**Rattus norvegicus Cd14 (Monocyte differentiation antigen CD14)**

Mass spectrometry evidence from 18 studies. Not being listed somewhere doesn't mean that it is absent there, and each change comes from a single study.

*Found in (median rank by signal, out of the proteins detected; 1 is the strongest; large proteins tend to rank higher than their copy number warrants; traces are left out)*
- biotube graft	#150 of 1600 (1 study)
- C6 cells	#330 of 1300 (1 study)
- urine	#440 of 1900 (1 study)
- prostate	#770 of 3900 (1 study)
- bone marrow mesenchymal stromal cells	#2500 of 7300 (1 study)
- liver	#1700 of 3300 (6 studies, 1100 to 3500)
- astrocytes	#2600 of 3700 (1 study)
- cardiomyocytes	#2800 of 4000 (1 study)
- lung	#3800 of 7600 (2 studies, 3000 to 4600)

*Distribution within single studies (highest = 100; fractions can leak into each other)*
- microvascular fragment spheroids 100, angiotumoroids 30, tumor cell spheroids 24

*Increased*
- lung tissue of rats | 6 h after oleic acid vs before treatment | 2.2× (n=3)
- lung tissue of rats | 24 h after oleic acid vs before treatment | 1.6× (n=3)
- rat alveolar macrophage NR8383 cells | iE-DAP (24 h) vs untreated | 6.8× (n=4)
- spinal cord of adult Sprague-Dawley rats | cryoapplication spinal cord injury site vs intact (15 h) | 2.7× (n=2)

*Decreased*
- angiotumoroids of primary rat breast tumor cells co-cultured with adipose-derived microvascular fragments in low-attachment culture vs spheroids of rat adipose-derived microvascular fragments grown in low-attachment culture | angiotumoroid (tumor cells plus microvascular fragments) vs microvascular fragment spheroid | 3.2× (n=4)
- rat alveolar macrophage NR8383 cells | iE-DAP with CDX vs iE-DAP alone | 1.6× (n=4)